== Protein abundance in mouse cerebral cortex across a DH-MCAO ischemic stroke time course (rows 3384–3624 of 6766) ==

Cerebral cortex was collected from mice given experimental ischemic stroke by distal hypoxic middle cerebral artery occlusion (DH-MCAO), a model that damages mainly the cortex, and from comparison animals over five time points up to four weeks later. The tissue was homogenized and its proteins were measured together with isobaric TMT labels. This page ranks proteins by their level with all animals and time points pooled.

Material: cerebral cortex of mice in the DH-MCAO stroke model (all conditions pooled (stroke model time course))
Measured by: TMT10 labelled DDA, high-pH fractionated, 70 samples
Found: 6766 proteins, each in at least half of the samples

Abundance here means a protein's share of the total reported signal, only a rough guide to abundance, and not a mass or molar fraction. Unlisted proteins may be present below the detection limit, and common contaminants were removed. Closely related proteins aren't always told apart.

3384. Fkbp1b, Peptidyl-prolyl cis-trans isomerase FKBP1B  34 ppm
3385. Map2k7, Dual specificity mitogen-activated protein kinase kinase 7  34 ppm
3386. Eno3, Beta-enolase  34 ppm
3387. Myo1b, Unconventional myosin-Ib  34 ppm
3388. Plxna2, Plexin-A2  34 ppm
3389. Daam1, Disheveled-associated activator of morphogenesis 1  34 ppm
3390. Limd2, LIM domain-containing protein 2  34 ppm
3391. Vps41, Vacuolar protein sorting-associated protein 41 homolog  34 ppm
3392. Cisd2, CDGSH iron-sulfur domain-containing protein 2  34 ppm
3393. Pick1, PRKCA-binding protein  34 ppm
3394. F8a1, 40-kDa huntingtin-associated protein  34 ppm
3395. Helz, Probable helicase with zinc finger domain  34 ppm
3396. Hpcal1, Hippocalcin-like protein 1  34 ppm
3397. Kcnb1, Potassium voltage-gated channel subfamily B member 1  34 ppm
3398. Ca8, Carbonic anhydrase-related protein  34 ppm
3399. Cox6a1, Cytochrome c oxidase subunit 6A1, mitochondrial  34 ppm
3400. Rnase4, Ribonuclease 4  34 ppm
3401. Ube3c, Ubiquitin-protein ligase E3C  34 ppm
3402. Stxbp3, Syntaxin-binding protein 3  33 ppm
3403. Gtf2f1, General transcription factor IIF subunit 1  33 ppm
3404. Lgals3bp, Galectin-3-binding protein  33 ppm
3405. Adnp, Activity-dependent neuroprotector homeobox protein  33 ppm
3406. Rcc1, Regulator of chromosome condensation  33 ppm
3407. Pip5k1a, Phosphatidylinositol 4-phosphate 5-kinase type-1 alpha  33 ppm
3408. Slc2a13, Proton myo-inositol cotransporter  33 ppm
3409. Bsdc1, BSD domain-containing protein 1  33 ppm
3410. Entpd5, Ectonucleoside triphosphate diphosphohydrolase 5  33 ppm
3411. Prkaa2, 5'-AMP-activated protein kinase catalytic subunit alpha-2  33 ppm
3412. Dnajb5, DnaJ homolog subfamily B member 5  33 ppm
3413. Sestd1, SEC14 domain and spectrin repeat-containing protein 1  33 ppm
3414. Ddx3y, ATP-dependent RNA helicase DDX3Y  33 ppm
3415. Mrpl38, Large ribosomal subunit protein mL38  33 ppm
3416. Inpp5f, Phosphatidylinositide phosphatase SAC2  33 ppm
3417. Cdc16, Cell division cycle protein 16 homolog  33 ppm
3418. Ddhd1, Phospholipase DDHD1  33 ppm
3419. Dtd2, D-aminoacyl-tRNA deacylase 2  33 ppm
3420. Itga6, Integrin alpha-6  33 ppm
3421. Esyt1, Extended synaptotagmin-1  33 ppm
3422. Scarb2, Lysosome membrane protein 2  33 ppm
3423. Nrbp1, Nuclear receptor-binding protein  33 ppm
3424. Zzef1, Zinc finger ZZ-type and EF-hand domain-containing protein 1  33 ppm
3425. Coq7, NADPH-dependent 3-demethoxyubiquinone 3-hydroxylase, mitochondrial  33 ppm
3426. Brinp1, BMP/retinoic acid-inducible neural-specific protein 1  33 ppm
3427. Hdhd5, Haloacid dehalogenase-like hydrolase domain-containing 5  33 ppm
3428. Jph3, Junctophilin-3  33 ppm
3429. Shc3, SHC-transforming protein 3  33 ppm
3430. Eef1akmt1, EEF1A lysine methyltransferase 1  33 ppm
3431. Tubg1, Tubulin gamma-1 chain  33 ppm
3432. Psmf1, Proteasome inhibitor PI31 subunit  33 ppm
3433. Yars2, Tyrosine--tRNA ligase, mitochondrial  33 ppm
3434. Kazn, Kazrin  33 ppm
3435. Reep1, Receptor expression-enhancing protein 1  33 ppm
3436. Ndufa11, NADH dehydrogenase [ubiquinone] 1 alpha subcomplex subunit 11  33 ppm
3437. Tmed2, Transmembrane emp24 domain-containing protein 2  32 ppm
3438. Pcbd1, Pterin-4-alpha-carbinolamine dehydratase  32 ppm
3439. Osbp2, Oxysterol-binding protein 2  32 ppm
3440. Abhd6, Monoacylglycerol lipase ABHD6  32 ppm
3441. Praf2, PRA1 family protein 2  32 ppm
3442. Hs1bp3, HCLS1-binding protein 3  32 ppm
3443. Coa6, Cytochrome c oxidase assembly factor 6 homolog  32 ppm
3444. Adhfe1, Hydroxyacid-oxoacid transhydrogenase, mitochondrial  32 ppm
3445. Chtop, Chromatin target of PRMT1 protein  32 ppm
3446. Mff, Mitochondrial fission factor  32 ppm
3447. Rprd1a, Regulation of nuclear pre-mRNA domain-containing protein 1A  32 ppm
3448. Tia1, Cytotoxic granule associated RNA binding protein TIA1  32 ppm
3449. Ttyh3, Protein tweety homolog 3  32 ppm
3450. Gspt2, Eukaryotic peptide chain release factor GTP-binding subunit ERF3B  32 ppm
3451. S100a10, Protein S100-A10  32 ppm
3452. Abcf3, ATP-binding cassette sub-family F member 3  32 ppm
3453. Fam3c, Protein FAM3C  32 ppm
3454. Cyth3, Cytohesin-3  32 ppm
3455. Ganc, Neutral alpha-glucosidase C  32 ppm
3456. Tmx4, Thioredoxin-related transmembrane protein 4  32 ppm
3457. Cox7a2l, Cytochrome c oxidase subunit 7A2-like, mitochondrial  32 ppm
3458. Atad1, Outer mitochondrial transmembrane helix translocase  32 ppm
3459. Cpq, Carboxypeptidase Q  32 ppm
3460. Hlcs, Biotin--protein ligase  32 ppm
3461. Ptprj, Receptor-type tyrosine-protein phosphatase eta  32 ppm
3462. Wdr45, WD repeat domain phosphoinositide-interacting protein 4  32 ppm
3463. Pakap, PALM2-AKAP2 fusion protein  32 ppm
3464. Nub1, NEDD8 ultimate buster 1  32 ppm
3465. Arl2, ADP-ribosylation factor-like protein 2  32 ppm
3466. Cbfb, Core-binding factor subunit beta  32 ppm
3467. Kif3c, Kinesin-like protein KIF3C  32 ppm
3468. Plcg2, 1-phosphatidylinositol 4,5-bisphosphate phosphodiesterase gamma-2  32 ppm
3469. Mcee, Methylmalonyl-CoA epimerase, mitochondrial  32 ppm
3470. Cpt1c, Palmitoyl thioesterase CPT1C  32 ppm
3471. Bag3, BAG family molecular chaperone regulator 3  32 ppm
3472. Iqsec3, IQ motif and SEC7 domain-containing protein 3  32 ppm
3473. Wars2, Tryptophan--tRNA ligase, mitochondrial  31 ppm
3474. Lsm5, U6 snRNA-associated Sm-like protein LSm5  31 ppm
3475. Rbm22, Pre-mRNA-splicing factor RBM22  31 ppm
3476. Uvrag, UV radiation resistance-associated protein  31 ppm
3477. Cyb5r4, Cytochrome b5 reductase 4  31 ppm
3478. Commd9, COMM domain-containing protein 9  31 ppm
3479. Rpl22l1, Ribosomal protein eL22-like 1  31 ppm
3480. Ighg2b, Immunoglobulin heavy constant gamma 2B  31 ppm
3481. Pgs1, CDP-diacylglycerol--glycerol-3-phosphate 3-phosphatidyltransferase, mitochondrial  31 ppm
3482. Arfgap3, ADP-ribosylation factor GTPase-activating protein 3  31 ppm
3483. Tns3, Tensin-3  31 ppm
3484. Dcaf6, DDB1- and CUL4-associated factor 6  31 ppm
3485. Slc30a3, Probable proton-coupled zinc antiporter SLC30A3  31 ppm
3486. Rps6ka2, Ribosomal protein S6 kinase alpha-2  31 ppm
3487. Nup54, Nuclear pore complex protein Nup54  31 ppm
3488. Dgke, Diacylglycerol kinase epsilon  31 ppm
3489. Kpna6, Importin subunit alpha-7  31 ppm
3490. Pkn1, Serine/threonine-protein kinase N1  31 ppm
3491. Dzank1, Double zinc ribbon and ankyrin repeat-containing protein 1  31 ppm
3492. Dhrs11, Dehydrogenase/reductase SDR family member 11  31 ppm
3493. Uqcc2, Ubiquinol-cytochrome c reductase complex assembly factor 2  31 ppm
3494. Hid1, Protein HID1  31 ppm
3495. Ube4b, Ubiquitin conjugation factor E4 B  31 ppm
3496. Banf1, Barrier-to-autointegration factor  31 ppm
3497. Acot1, Acyl-coenzyme A thioesterase 1  31 ppm
3498. Commd7, COMM domain-containing protein 7  31 ppm
3499. Vps37b, Vacuolar protein sorting-associated protein 37B  31 ppm
3500. Q9CWU4, UPF0690 protein C1orf52 homolog  31 ppm
3501. Rp2, Protein XRP2  31 ppm
3502. Ubap2, Ubiquitin-associated protein 2  31 ppm
3503. Adgrb1, Adhesion G protein-coupled receptor B1  31 ppm
3504. Garnl3, GTPase-activating Rap/Ran-GAP domain-like protein 3  31 ppm
3505. Mtch1, Mitochondrial carrier homolog 1  31 ppm
3506. Fbln1, Fibulin-1  31 ppm
3507. Rbm4b/Rbm4, RNA-binding protein 4B  31 ppm
3508. Asph, Aspartyl/asparaginyl beta-hydroxylase  31 ppm
3509. Haghl, Hydroxyacylglutathione hydrolase-like protein  31 ppm
3510. Herc4, Probable E3 ubiquitin-protein ligase HERC4  31 ppm
3511. Lyplal1, Lysophospholipase-like protein 1  31 ppm
3512. Gpalpp1, GPALPP motifs-containing protein 1  31 ppm
3513. C8b, Complement component C8 beta chain  31 ppm
3514. Sytl2, Synaptotagmin-like protein 2  30 ppm
3515. Cacna2d2, Voltage-dependent calcium channel subunit alpha-2/delta-2  30 ppm
3516. Ythdc1, YTH domain-containing protein 1  30 ppm
3517. Bola1, BolA-like protein 1  30 ppm
3518. Cnot4, CCR4-NOT transcription complex subunit 4  30 ppm
3519. Ehd2, EH domain-containing protein 2  30 ppm
3520. Rmc1, Regulator of MON1-CCZ1 complex  30 ppm
3521. Clstn3, Calsyntenin-3  30 ppm
3522. Ythdf2, YTH domain-containing family protein 2  30 ppm
3523. Ids, Iduronate 2-sulfatase  30 ppm
3524. Nudt4, Diphosphoinositol polyphosphate phosphohydrolase 2  30 ppm
3525. Trir, Telomerase RNA component interacting RNase  30 ppm
3526. Dhfr, Dihydrofolate reductase  30 ppm
3527. Sdc4, Syndecan-4  30 ppm
3528. Snx15, Sorting nexin-15  30 ppm
3529. Dguok, Deoxyguanosine kinase, mitochondrial  30 ppm
3530. Wdr91, WD repeat-containing protein 91  30 ppm
3531. Polr2e, DNA-directed RNA polymerases I, II, and III subunit RPABC1  30 ppm
3532. Sh3bp1, SH3 domain-binding protein 1  30 ppm
3533. Nudt18, 8-oxo-dGDP phosphatase NUDT18  30 ppm
3534. Rabif, Guanine nucleotide exchange factor MSS4  30 ppm
3535. Cuedc2, CUE domain-containing protein 2  30 ppm
3536. Anapc5, Anaphase-promoting complex subunit 5  30 ppm
3537. Mrpl32, Large ribosomal subunit protein bL32m  30 ppm
3538. Ptprc, Receptor-type tyrosine-protein phosphatase C  30 ppm
3539. Cbr2, Carbonyl reductase [NADPH] 2  30 ppm
3540. Myo1d, Unconventional myosin-Id  30 ppm
3541. Coq5, 2-methoxy-6-polyprenyl-1,4-benzoquinol methylase, mitochondrial  30 ppm
3542. Mkln1, Muskelin  30 ppm
3543. Arhgef9, Rho guanine nucleotide exchange factor 9  29 ppm
3544. Vps25, Vacuolar protein-sorting-associated protein 25  29 ppm
3545. Fmn2, Formin-2  29 ppm
3546. Sorcs2, VPS10 domain-containing receptor SorCS2  29 ppm
3547. Gtf2a2, Transcription initiation factor IIA subunit 2  29 ppm
3548. Edc3, Enhancer of mRNA-decapping protein 3  29 ppm
3549. Ptpn9, Tyrosine-protein phosphatase non-receptor type 9  29 ppm
3550. Cyb5r1, NADH-cytochrome b5 reductase 1  29 ppm
3551. Arhgap12, Rho GTPase-activating protein 12  29 ppm
3552. Brap, BRCA1-associated protein  29 ppm
3553. Stk4, Serine/threonine-protein kinase 4  29 ppm
3554. Get4, Golgi to ER traffic protein 4 homolog  29 ppm
3555. Them6, Protein THEM6  29 ppm
3556. Scoc, Short coiled-coil protein  29 ppm
3557. Gprin3, G protein-regulated inducer of neurite outgrowth 3  29 ppm
3558. Mfap1, Microfibrillar-associated protein 1  29 ppm
3559. Lrrc40, Leucine-rich repeat-containing protein 40  29 ppm
3560. Apc, Adenomatous polyposis coli protein  29 ppm
3561. Dock1, Dedicator of cytokinesis protein 1  29 ppm
3562. Nup37, Nucleoporin Nup37  29 ppm
3563. P4ha1, Prolyl 4-hydroxylase subunit alpha-1  29 ppm
3564. Fdx1, Adrenodoxin, mitochondrial  29 ppm
3565. Vwa5b1, von Willebrand factor A domain-containing protein 5B1  29 ppm
3566. Znf706, Zinc finger protein 706  29 ppm
3567. Rsrc2, Arginine/serine-rich coiled-coil protein 2  29 ppm
3568. Tmem119, Transmembrane protein 119  29 ppm
3569. Ythdc2, 3'-5' RNA helicase YTHDC2  29 ppm
3570. Bin2, Bridging integrator 2  29 ppm
3571. Ark2n, Protein ARK2N  29 ppm
3572. Ankrd28, Serine/threonine-protein phosphatase 6 regulatory ankyrin repeat subunit A  29 ppm
3573. Mpc2, Mitochondrial pyruvate carrier 2  29 ppm
3574. Kif1b, Kinesin-like protein KIF1B  29 ppm
3575. Chmp2b, Charged multivesicular body protein 2b  29 ppm
3576. Plekho2, Pleckstrin homology domain-containing family O member 2  29 ppm
3577. Gstt1, Glutathione S-transferase theta-1  29 ppm
3578. Coq6, Ubiquinone biosynthesis monooxygenase COQ6, mitochondrial  29 ppm
3579. Ccny, Cyclin-Y  29 ppm
3580. Smchd1, Structural maintenance of chromosomes flexible hinge domain-containing protein 1  29 ppm
3581. Ppig, Peptidyl-prolyl cis-trans isomerase G  29 ppm
3582. Doc2a, Double C2-like domain-containing protein alpha  28 ppm
3583. Zmym3, Zinc finger MYM-type protein 3  28 ppm
3584. Vps4b, Vacuolar protein sorting-associated protein 4B  28 ppm
3585. Dyrk1a, Dual specificity tyrosine-phosphorylation-regulated kinase 1A  28 ppm
3586. Ccdc127, Coiled-coil domain-containing protein 127  28 ppm
3587. Dock7, Dedicator of cytokinesis protein 7  28 ppm
3588. Gh1, Somatotropin  28 ppm
3589. Xpo5, Exportin-5  28 ppm
3590. Unk, RING finger protein unkempt homolog  28 ppm
3591. Ssbp3, Single-stranded DNA-binding protein 3  28 ppm
3592. Elfn2, Protein phosphatase 1 regulatory subunit 29  28 ppm
3593. Shisa7, Protein shisa-7  28 ppm
3594. Sdf2l1, Stromal cell-derived factor 2-like protein 1  28 ppm
3595. Paf1, RNA polymerase II-associated factor 1 homolog  28 ppm
3596. Pofut2, GDP-fucose protein O-fucosyltransferase 2  28 ppm
3597. Aifm3, Apoptosis-inducing factor 3  28 ppm
3598. Wdr41, WD repeat-containing protein 41  28 ppm
3599. Shtn1, Shootin-1  28 ppm
3600. Strada, STE20-related kinase adapter protein alpha  28 ppm
3601. Tmem132a, Transmembrane protein 132A  28 ppm
3602. Bzw2, eIF5-mimic protein 1  28 ppm
3603. Htra1, Serine protease HTRA1  28 ppm
3604. Cacnb1, Voltage-dependent L-type calcium channel subunit beta-1  28 ppm
3605. Fam177a1, Protein FAM177A1  28 ppm
3606. Ap3s2, AP-3 complex subunit sigma-2  28 ppm
3607. Tk2, Thymidine kinase 2, mitochondrial  28 ppm
3608. Micu1, Calcium uptake protein 1, mitochondrial  28 ppm
3609. Lin7b, Protein lin-7 homolog B  28 ppm
3610. Acy3, N-acyl-aromatic-L-amino acid amidohydrolase (carboxylate-forming)  28 ppm
3611. Serpinf2, Alpha-2-antiplasmin  28 ppm
3612. Polb, DNA polymerase beta  28 ppm
3613. Msh2, DNA mismatch repair protein Msh2  28 ppm
3614. Mtmr6, Phosphatidylinositol-3,5-bisphosphate 3-phosphatase MTMR6  28 ppm
3615. Hint3, Adenosine 5'-monophosphoramidase HINT3  28 ppm
3616. Mrpl28, Large ribosomal subunit protein bL28m  28 ppm
3617. Bud31, Protein BUD31 homolog  28 ppm
3618. Ndufaf1, Complex I intermediate-associated protein 30, mitochondrial  28 ppm
3619. Mrpl21, Large ribosomal subunit protein bL21m  28 ppm
3620. Ace, Angiotensin-converting enzyme  28 ppm
3621. Hmga1, High mobility group protein HMG-I/HMG-Y  27 ppm
3622. Dock2, Dedicator of cytokinesis protein 2  27 ppm
3623. Uqcc1, Ubiquinol-cytochrome c reductase complex assembly factor 1  27 ppm
3624. Preb, Guanine nucleotide-exchange factor SEC12  27 ppm